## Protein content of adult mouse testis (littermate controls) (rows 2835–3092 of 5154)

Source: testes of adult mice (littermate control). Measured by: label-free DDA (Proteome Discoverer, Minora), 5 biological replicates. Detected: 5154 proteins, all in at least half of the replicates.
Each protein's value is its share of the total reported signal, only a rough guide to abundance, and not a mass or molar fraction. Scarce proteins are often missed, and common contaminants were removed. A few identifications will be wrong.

2835. Pituitary tumor-transforming gene 1 protein-interacting protein (Pttg1ip) [Q8R143]: 20 ppm
2836. Midkine (Mdk) [P12025]: 20 ppm
2837. Beta-galactosidase (Glb1) [P23780]: 20 ppm
2838. Negative elongation factor D (Nelfcd) [Q922L6]: 20 ppm
2839. Protein LSM14 homolog B (Lsm14b) [Q8CGC4]: 20 ppm
2840. Phosphatidate cytidylyltransferase 1 (Cds1) [P98191]: 20 ppm
2841. Cathepsin F (Ctsf) [Q9R013]: 20 ppm
2842. Chromobox protein homolog 5 (Cbx5) [Q61686]: 20 ppm
2843. Nucleolar and coiled-body phosphoprotein 1 (Nolc1) [E9Q5C9]: 20 ppm
2844. Exocyst complex component 1 (Exoc1) [Q8R3S6]: 20 ppm
2845. NM_133795_1-Ttc1_cds: 20 ppm
2846. Ciliary microtubule inner protein 2A (Cimip2a) [Q9D4K5]: 20 ppm
2847. Cilia- and flagella-associated protein 161 (Cfap161) [Q6P8Y0]: 20 ppm
2848. Alkaline phosphatase, tissue-nonspecific isozyme (Alpl) [P09242]: 20 ppm
2849. Probable D-lactate dehydrogenase, mitochondrial (Ldhd) [Q7TNG8]: 20 ppm
2850. BBSome complex member BBS7 (Bbs7) [Q8K2G4]: 20 ppm
2851. E3 ubiquitin-protein ligase RAD18 (Rad18) [Q9QXK2]: 20 ppm
2852. Charged multivesicular body protein 7 (Chmp7) [Q8R1T1]: 20 ppm
2853. Ubiquitin domain-containing protein UBFD1 (Ubfd1) [Q78JW9]: 20 ppm
2854. Band 3 anion transport protein (Slc4a1) [P04919]: 20 ppm
2855. Carbonic anhydrase 1 (Ca1) [P13634]: 20 ppm
2856. NudC domain-containing protein 1 (Nudcd1) [Q6PIP5]: 20 ppm
2857. Beta-2-syntrophin (Sntb2) [Q61235]: 20 ppm
2858. Folate receptor alpha (Folr1) [P35846]: 20 ppm
2859. Mannose-P-dolichol utilization defect 1 protein (Mpdu1) [Q9R0Q9]: 20 ppm
2860. Ras association domain-containing protein 2 (Rassf2) [Q8BMS9]: 20 ppm
2861. Spectrin alpha chain, erythrocytic 1 (Spta1) [P08032]: 20 ppm
2862. Mitochondrial Rho GTPase 1 (Rhot1) [Q8BG51]: 20 ppm
2863. Adenosine deaminase domain-containing protein 2 (Adad2) [Q9D5P4]: 20 ppm
2864. Actin-related protein 2/3 complex subunit 5-like protein (Arpc5l) [Q9D898]: 20 ppm
2865. Nucleobindin-2 (Nucb2) [P81117]: 20 ppm
2866. Copper transport protein ATOX1 (Atox1) [O08997]: 20 ppm
2867. Serine/threonine-protein kinase ULK4 (Ulk4) [Q3V129]: 20 ppm
2868. Exonuclease 3'-5' domain-containing protein 2 (Exd2) [Q8VEG4]: 20 ppm
2869. N-terminal kinase-like protein (Scyl1) [Q9EQC5]: 20 ppm
2870. GTP-binding protein 4 (Gtpbp4) [Q99ME9]: 20 ppm
2871. YTH domain-containing family protein 2 (Ythdf2) [Q91YT7]: 20 ppm
2872. Integrator complex subunit 13 (IntS13) [Q8QZV7]: 19 ppm
2873. Protein FAM162A (Fam162a) [Q9D6U8]: 19 ppm
2874. CLIP-associating protein 1 (Clasp1) [Q80TV8]: 19 ppm
2875. Dolichyl pyrophosphate Glc1Man9GlcNAc2 alpha-1,3-glucosyltransferase (Alg8) [Q6P8H8]: 19 ppm
2876. GPI-anchor transamidase component PIGS (Pigs) [Q6PD26]: 19 ppm
2877. Oxysterol-binding protein-related protein 8 (Osbpl8) [B9EJ86]: 19 ppm
2878. Plexin-B2 (Plxnb2) [B2RXS4]: 19 ppm
2879. Mitochondrial potassium channel ATP-binding subunit (Abcb8) [Q9CXJ4]: 19 ppm
2880. Serine/threonine-protein phosphatase 2A 55 kDa regulatory subunit B beta isoform (Ppp2r2b) [Q6ZWR4]: 19 ppm
2881. Protein TASOR (Tasor) [Q69ZR9]: 19 ppm
2882. 2-iminobutanoate/2-iminopropanoate deaminase (Rida) [P52760]: 19 ppm
2883. X-ray repair cross-complementing protein 6 (Xrcc6) [P23475]: 19 ppm
2884. Rab11 family-interacting protein 1 (Rab11fip1) [Q9D620]: 19 ppm
2885. Protein S100-A6 (S100a6) [P14069]: 19 ppm
2886. Septin-11 (Septin11) [Q8C1B7]: 19 ppm
2887. Double-stranded RNA-binding protein Staufen homolog 1 (Stau1) [Q9Z108]: 19 ppm
2888. Homeodomain-interacting protein kinase 4 (Hipk4) [Q3V016]: 19 ppm
2889. Prostaglandin E synthase 2 (Ptges2) [Q8BWM0]: 19 ppm
2890. 2-amino-3-ketobutyrate coenzyme A ligase, mitochondrial (Gcat) [O88986]: 19 ppm
2891. Proteasome inhibitor PI31 subunit (Psmf1) [Q8BHL8]: 19 ppm
2892. Citramalyl-CoA lyase, mitochondrial (Clybl) [Q8R4N0]: 19 ppm
2893. PIH1 domain-containing protein 1 (Pih1d1) [Q9CQJ2]: 19 ppm
2894. 4'-phosphopantetheine phosphatase (Pank4) [Q80YV4]: 19 ppm
2895. Histone H2B type 2-E (H2bc21) [Q64524]: 19 ppm
2896. Mitochondrial fission 1 protein (Fis1) [Q9CQ92]: 19 ppm
2897. Polymerase delta-interacting protein 3 (Poldip3) [Q8BG81]: 19 ppm
2898. Nuclear pore glycoprotein p62 (Nup62) [Q63850]: 19 ppm
2899. Lysozyme-like protein 1 (Lyzl1) [Q9CPX3]: 19 ppm
2900. Protein unc-119 homolog A (Unc119) [Q9Z2R6]: 19 ppm
2901. Influenza virus NS1A-binding protein homolog (Ivns1abp) [Q920Q8]: 19 ppm
2902. NM_001083938_1-Rnaset2a_cds: 18 ppm
2903. Rab-like protein 2A (Rabl2) [E9Q9D5]: 18 ppm
2904. Coiled-coil domain-containing protein 22 (Ccdc22) [Q9JIG7]: 18 ppm
2905. Ataxin-3 (Atxn3) [Q9CVD2]: 18 ppm
2906. Ras-related protein Rab-24 (Rab24) [P35290]: 18 ppm
2907. UBX domain-containing protein 11 (Ubxn11) [Q9D572]: 18 ppm
2908. Potassium-transporting ATPase alpha chain 2 (Atp12a) [Q9Z1W8]: 18 ppm
2909. Tripeptidyl-peptidase 1 (Tpp1) [O89023]: 18 ppm
2910. Phosphatidate cytidylyltransferase 2 (Cds2) [Q99L43]: 18 ppm
2911. Cation channel sperm-associated auxiliary subunit gamma 2 (Catsperg2) [C6KI89]: 18 ppm
2912. NM_009681_1-Ap3s1_cds: 18 ppm
2913. Cilia- and flagella-associated protein 206 (Cfap206) [Q6PE87]: 18 ppm
2914. Vesicle-associated membrane protein 4 (Vamp4) [O70480]: 18 ppm
2915. Acyl-coenzyme A thioesterase THEM4 (Them4) [Q3UUI3]: 18 ppm
2916. Melanoma inhibitory activity protein 2 (Mia2) [Q91ZV0]: 18 ppm
2917. Protein farnesyltransferase/geranylgeranyltransferase type-1 subunit alpha (Fnta) [Q61239]: 18 ppm
2918. Phytanoyl-CoA hydroxylase-interacting protein (Phyhip) [Q8K0S0]: 18 ppm
2919. Protein VAC14 homolog (Vac14) [Q80WQ2]: 18 ppm
2920. Meiosis-specific nuclear structural protein 1 (Mns1) [Q61884]: 18 ppm
2921. Growth factor receptor-bound protein 2 (Grb2) [Q60631]: 18 ppm
2922. F-box only protein 3 (Fbxo3) [Q9DC63]: 18 ppm
2923. Pre-mRNA-splicing factor RBM22 (Rbm22) [Q8BHS3]: 18 ppm
2924. Tetratricopeptide repeat protein 5 (Ttc5) [Q99LG4]: 18 ppm
2925. Receptor expression-enhancing protein 6 (Reep6) [Q9JM62]: 18 ppm
2926. Casein kinase I isoform delta (Csnk1d) [Q9DC28]: 18 ppm
2927. Prolyl endopeptidase-like (Prepl) [Q8C167]: 18 ppm
2928. Plakophilin-1 (Pkp1) [P97350]: 18 ppm
2929. Cytohesin-2 (Cyth2) [P63034]: 18 ppm
2930. Protein RER1 (Rer1) [Q9CQU3]: 18 ppm
2931. NADH dehydrogenase [ubiquinone] 1 beta subcomplex subunit 5, mitochondrial (Ndufb5) [Q9CQH3]: 18 ppm
2932. Small ribosomal subunit protein mS39 (Ptcd3) [Q14C51]: 18 ppm
2933. SWI/SNF-related matrix-associated actin-dependent regulator of chromatin subfamily E member 1 (Smarce1) [O54941]: 18 ppm
2934. Collagen alpha-1(XII) chain (Col12a1) [Q60847]: 18 ppm
2935. DmX-like protein 2 (Dmxl2) [Q8BPN8]: 18 ppm
2936. Selenide, water dikinase 1 (Sephs1) [Q8BH69]: 18 ppm
2937. ADP-ribose glycohydrolase MACROD1 (Macrod1) [Q922B1]: 18 ppm
2938. Ubiquilin-3 (Ubqln3) [Q8C5U9]: 18 ppm
2939. Dynactin subunit 5 (Dctn5) [Q9QZB9]: 18 ppm
2940. Caspase-6 (Casp6) [O08738]: 18 ppm
2941. Acylphosphatase-2 (Acyp2) [P56375]: 18 ppm
2942. Type II inositol 1,4,5-trisphosphate 5-phosphatase (Inpp5b) [Q8K337]: 18 ppm
2943. ADP-ribosylhydrolase ARH3 (Adprs) [Q8CG72]: 18 ppm
2944. Ubiquitin-conjugating enzyme E2 J1 (Ube2j1) [Q9JJZ4]: 18 ppm
2945. RNA polymerase II-associated factor 1 homolog (Paf1) [Q8K2T8]: 18 ppm
2946. Vacuolar ATPase assembly protein VMA22 (Vma22) [Q8VE99]: 18 ppm
2947. N-acetylgalactosamine kinase (Galk2) [Q68FH4]: 18 ppm
2948. Guanine nucleotide exchange factor for Rab-3A (Rab3il1) [Q8VDV3]: 18 ppm
2949. Kinectin (Ktn1) [Q61595]: 18 ppm
2950. Importin-13 (Ipo13) [Q8K0C1]: 18 ppm
2951. Cysteine protease ATG4B (Atg4b) [Q8BGE6]: 18 ppm
2952. CDP-diacylglycerol--inositol 3-phosphatidyltransferase (Cdipt) [Q8VDP6]: 18 ppm
2953. Protein LSM12 (Lsm12) [Q9D0R8]: 18 ppm
2954. KIF-binding protein (Kifbp) [Q6ZPU9]: 18 ppm
2955. Galectin-9 (Lgals9) [O08573]: 18 ppm
2956. Kinesin-like protein KIF11 (Kif11) [Q6P9P6]: 17 ppm
2957. Centrosomal protein 43 (Cep43) [Q66JX5]: 17 ppm
2958. A-kinase anchor protein 8 (Akap8) [Q9DBR0]: 17 ppm
2959. Nucleoporin NUP35 (Nup35) [Q8R4R6]: 17 ppm
2960. Protein Hook homolog 2 (Hook2) [Q7TMK6]: 17 ppm
2961. ATP-dependent RNA helicase DDX18 (Ddx18) [Q8K363]: 17 ppm
2962. Zinc finger protein 541 (Znf541) [Q0GGX2]: 17 ppm
2963. Uncharacterized protein KIAA2013 (Kiaa2013) [Q91X21]: 17 ppm
2964. GMP reductase 2 (Gmpr2) [Q99L27]: 17 ppm
2965. Four and a half LIM domains protein 2 (Fhl2) [O70433]: 17 ppm
2966. SH3 domain-containing kinase-binding protein 1 (Sh3kbp1) [Q8R550]: 17 ppm
2967. PWWP domain-containing DNA repair factor 3B (Pwwp3b) [Q4VA55]: 17 ppm
2968. RNA-binding protein 44 (Rbm44) [Q3V089]: 17 ppm
2969. Rho guanine nucleotide exchange factor 6 (Arhgef6) [Q8K4I3]: 17 ppm
2970. Embigin (Emb) [P21995]: 17 ppm
2971. Ubiquitin carboxyl-terminal hydrolase 15 (Usp15) [Q8R5H1]: 17 ppm
2972. E3 ubiquitin-protein ligase UBR1 (Ubr1) [O70481]: 17 ppm
2973. Fumarylacetoacetase (Fah) [P35505]: 17 ppm
2974. Seipin (Bscl2) [Q9Z2E9]: 17 ppm
2975. GAS2-like protein 1 (Gas2l1) [Q8JZP9]: 17 ppm
2976. Vitronectin (Vtn) [P29788]: 17 ppm
2977. Histone-lysine N-methyltransferase SETDB1 (Setdb1) [O88974]: 17 ppm
2978. Mitochondrial import inner membrane translocase subunit Tim13 (Timm13) [P62075]: 17 ppm
2979. Complement component C8 beta chain (C8b) [Q8BH35]: 17 ppm
2980. Protein MIX23 (Mix23) [Q8R3Q6]: 17 ppm
2981. Acyl-CoA-binding domain-containing protein 5 (Acbd5) [Q5XG73]: 17 ppm
2982. Sulfite oxidase, mitochondrial (Suox) [Q8R086]: 17 ppm
2983. RNA-binding protein 4B (Rbm4b) [Q8VE92]: 17 ppm
2984. Trafficking protein particle complex subunit 1 (Trappc1) [Q5NCF2]: 17 ppm
2985. DNA-binding protein RFX2 (Rfx2) [P48379]: 17 ppm
2986. YTH domain-containing protein 1 (Ythdc1) [E9Q5K9]: 17 ppm
2987. U6 snRNA-associated Sm-like protein LSm7 (Lsm7) [Q9CQQ8]: 17 ppm
2988. UPF0696 protein C11orf68 homolog (Bles03) [Q8VD62]: 17 ppm
2989. Ras-related GTP-binding protein C (Rragc) [Q99K70]: 17 ppm
2990. THO complex subunit 2 (Thoc2) [B1AZI6]: 17 ppm
2991. DENN domain-containing protein 4C (Dennd4c) [A6H8H2]: 17 ppm
2992. Dolichyl-phosphate beta-glucosyltransferase (Alg5) [Q9DB25]: 17 ppm
2993. Complement component 1 Q subcomponent-binding protein, mitochondrial (C1qbp) [O35658]: 17 ppm
2994. Isochorismatase domain-containing protein 2A (Isoc2a) [P85094]: 17 ppm
2995. PDZ and LIM domain protein 3 (Pdlim3) [O70209]: 17 ppm
2996. Importin-11 (Ipo11) [Q8K2V6]: 17 ppm
2997. Angiotensinogen (Agt) [P11859]: 17 ppm
2998. 2-hydroxyacyl-CoA lyase 2 (Ilvbl) [Q8BU33]: 17 ppm
2999. Chromatin accessibility complex protein 1 (Chrac1) [Q9JKP8]: 17 ppm
3000. DNA topoisomerase 3-beta-1 (Top3b) [Q9Z321]: 17 ppm
3001. Integrator complex subunit 1 (Ints1) [Q6P4S8]: 17 ppm
3002. Cytochrome b5 type B (Cyb5b) [Q9CQX2]: 17 ppm
3003. Solute carrier family 2, facilitated glucose transporter member 5 (Slc2a5) [Q9WV38]: 17 ppm
3004. F-box only protein 21 (Fbxo21) [Q8VDH1]: 17 ppm
3005. N(4)-(beta-N-acetylglucosaminyl)-L-asparaginase (Aga) [Q64191]: 16 ppm
3006. Metastasis-associated protein MTA1 (Mta1) [Q8K4B0]: 16 ppm
3007. Factor VII-activating protease (Habp2) [Q8K0D2]: 16 ppm
3008. Malignant T-cell-amplified sequence 1 (Mcts1) [Q9DB27]: 16 ppm
3009. Fructose-bisphosphate aldolase B (Aldob) [Q91Y97]: 16 ppm
3010. tRNA-dihydrouridine(47) synthase [NAD(P)(+)]-like (Dus3l) [Q91XI1]: 16 ppm
3011. Transcriptional regulator QRICH1 (Qrich1) [Q3UA37]: 16 ppm
3012. Disintegrin and metalloproteinase domain-containing protein 18 (Adam18) [Q9R157]: 16 ppm
3013. Receptor expression-enhancing protein 1 (Reep1) [Q8BGH4]: 16 ppm
3014. Methyl-CpG-binding protein 2 (Mecp2) [Q9Z2D6]: 16 ppm
3015. [Pyruvate dehydrogenase [acetyl-transferring]]-phosphatase 1, mitochondrial (Pdp1) [Q3UV70]: 16 ppm
3016. RNA-binding protein 26 (Rbm26) [Q6NZN0]: 16 ppm
3017. Citron Rho-interacting kinase (Cit) [P49025]: 16 ppm
3018. Actin-related protein 2/3 complex subunit 1A (Arpc1a) [Q9R0Q6]: 16 ppm
3019. BCAS3 microtubule associated cell migration factor (Bcas3) [Q8CCN5]: 16 ppm
3020. RalBP1-associated Eps domain-containing protein 1 (Reps1) [O54916]: 16 ppm
3021. Guanine nucleotide-binding protein G(I)/G(S)/G(O) subunit gamma-12 (Gng12) [Q9DAS9]: 16 ppm
3022. Nucleoporin SEH1 (Seh1l) [Q8R2U0]: 16 ppm
3023. Methyl-CpG-binding domain protein 3 (Mbd3) [Q9Z2D8]: 16 ppm
3024. Major vault protein (Mvp) [Q9EQK5]: 16 ppm
3025. Peptidyl-prolyl cis-trans isomerase NIMA-interacting 4 (Pin4) [Q9CWW6]: 16 ppm
3026. WD repeat and HMG-box DNA-binding protein 1 (Wdhd1) [P59328]: 16 ppm
3027. Mitochondrial fission factor (Mff) [Q6PCP5]: 16 ppm
3028. Mothers against decapentaplegic homolog 2 (Smad2) [Q62432]: 16 ppm
3029. Heparan-alpha-glucosaminide N-acetyltransferase (Hgsnat) [Q3UDW8]: 16 ppm
3030. Vacuolar protein sorting-associated protein 28 homolog (Vps28) [Q9D1C8]: 16 ppm
3031. L-xylulose reductase (Dcxr) [Q91X52]: 16 ppm
3032. DNA-dependent protein kinase catalytic subunit (Prkdc) [P97313]: 16 ppm
3033. Bridge-like lipid transfer protein family member 3B (Bltp3b) [A2RSJ4]: 16 ppm
3034. Oxysterol-binding protein 2 (Osbp2) [Q5QNQ6]: 16 ppm
3035. FHF complex subunit HOOK interacting protein 2A (Fhip2a) [Q8CDM8]: 16 ppm
3036. Small ribosomal subunit protein mS29 (Dap3) [Q9ER88]: 16 ppm
3037. Sigma intracellular receptor 2 (Tmem97) [Q8VD00]: 16 ppm
3038. Small COPII coat GTPase SAR1A (Sar1a) [P36536]: 16 ppm
3039. Charged multivesicular body protein 5 (Chmp5) [Q9D7S9]: 16 ppm
3040. Dedicator of cytokinesis protein 6 (Dock6) [Q8VDR9]: 16 ppm
3041. E3 ubiquitin-protein ligase TRIM69 (Trim69) [Q80X56]: 16 ppm
3042. Vacuolar protein sorting-associated protein 52 homolog (Vps52) [Q8C754]: 16 ppm
3043. Glycosaminoglycan xylosylkinase (Fam20b) [Q8VCS3]: 16 ppm
3044. Heme-binding protein 1 (Hebp1) [Q9R257]: 16 ppm
3045. Nucleobindin-1 (Nucb1) [Q02819]: 16 ppm
3046. Meiosis-specific coiled-coil domain-containing protein MEIOC (Meioc) [A2AG06]: 16 ppm
3047. Syntaxin-18 (Stx18) [Q8VDS8]: 16 ppm
3048. Ras-related GTP-binding protein A (Rraga) [Q80X95]: 16 ppm
3049. G-protein-signaling modulator 1 (Gpsm1) [Q6IR34]: 16 ppm
3050. BAR/IMD domain-containing adapter protein 2 (Baiap2) [Q8BKX1]: 16 ppm
3051. Double-strand break repair protein MRE11 (Mre11) [Q61216]: 16 ppm
3052. Clathrin light chain B (Cltb) [Q6IRU5]: 16 ppm
3053. Taperin (Tprn) [A2AI08]: 16 ppm
3054. Protein SAAL1 (Saal1) [Q9D2C2]: 16 ppm
3055. Zinc transporter SLC39A7 (Slc39a7) [Q31125]: 16 ppm
3056. Ubiquitin carboxyl-terminal hydrolase 36 (Usp36) [B1AQJ2]: 16 ppm
3057. Cation channel sperm-associated protein subunit gamma 1 (Catsperg1) [E9Q355]: 16 ppm
3058. Histone PARylation factor 1 (Hpf1) [Q8CFE2]: 16 ppm
3059. Peroxisomal trans-2-enoyl-CoA reductase (Pecr) [Q99MZ7]: 16 ppm
3060. Amyloid-beta A4 precursor protein-binding family A member 1 (Apba1) [B2RUJ5]: 16 ppm
3061. Xylulose kinase (Xylb) [Q3TNA1]: 16 ppm
3062. RAC-beta serine/threonine-protein kinase (Akt2) [Q60823]: 16 ppm
3063. E3 ubiquitin ligase Rnf121 (Rnf121) [Q8R1Z9]: 16 ppm
3064. Inositol polyphosphate 5-phosphatase K (Inpp5k) [Q8C5L6]: 16 ppm
3065. NADH dehydrogenase [ubiquinone] 1 alpha subcomplex subunit 5 (Ndufa5) [Q9CPP6]: 16 ppm
3066. Gametogenetin-binding protein 2 (Ggnbp2) [Q5SV77]: 15 ppm
3067. OTU domain-containing protein 4 (Otud4) [B2RRE7]: 15 ppm
3068. Serine/threonine-protein kinase STK11 (Stk11) [Q9WTK7]: 15 ppm
3069. Solute carrier family 38 member 10 (Slc38a10) [Q5I012]: 15 ppm
3070. Vacuolar protein sorting-associated protein 53 homolog (Vps53) [Q8CCB4]: 15 ppm
3071. Cleavage stimulation factor subunit 2 (Cstf2) [Q8BIQ5]: 15 ppm
3072. Major urinary protein 2 (Mup2) [P11589]: 15 ppm
3073. EARP and GARP complex-interacting protein 1 (Eipr1) [Q8K0G5]: 15 ppm
3074. Cathepsin Z (Ctsz) [Q9WUU7]: 15 ppm
3075. AH receptor-interacting protein (Aip) [O08915]: 15 ppm
3076. FSD1-like protein (Fsd1l) [Q8BYN5]: 15 ppm
3077. Reticulocalbin-1 (Rcn1) [Q05186]: 15 ppm
3078. Protein IWS1 homolog (Iws1) [Q8C1D8]: 15 ppm
3079. A-kinase anchor protein 10, mitochondrial (Akap10) [O88845]: 15 ppm
3080. E3 ubiquitin-protein ligase TRIM33 (Trim33) [Q99PP7]: 15 ppm
3081. Diacylglycerol kinase epsilon (Dgke) [Q9R1C6]: 15 ppm
3082. Echinoderm microtubule-associated protein-like 2 (Eml2) [Q7TNG5]: 15 ppm
3083. NADH dehydrogenase [ubiquinone] 1 alpha subcomplex subunit 11 (Ndufa11) [Q9D8B4]: 15 ppm
3084. Exosome complex component RRP46 (Exosc5) [Q9CRA8]: 15 ppm
3085. Fas apoptotic inhibitory molecule 1 (Faim) [Q9WUD8]: 15 ppm
3086. Migration and invasion enhancer 1 (Mien1) [Q9CQ86]: 15 ppm
3087. Acyl-CoA dehydrogenase family member 10 (Acad10) [Q8K370]: 15 ppm
3088. Probable cytosolic iron-sulfur protein assembly protein CIAO1 (Ciao1) [Q99KN2]: 15 ppm
3089. H/ACA ribonucleoprotein complex subunit 1 (Gar1) [Q9CY66]: 15 ppm
3090. Protein angel homolog 2 (Angel2) [Q8K1C0]: 15 ppm
3091. Bridge-like lipid transfer protein family member 1 (Bltp1) [A2AAE1]: 15 ppm
3092. Serine/threonine-protein phosphatase 2A catalytic subunit alpha isoform (Ppp2ca) [P63330]: 15 ppm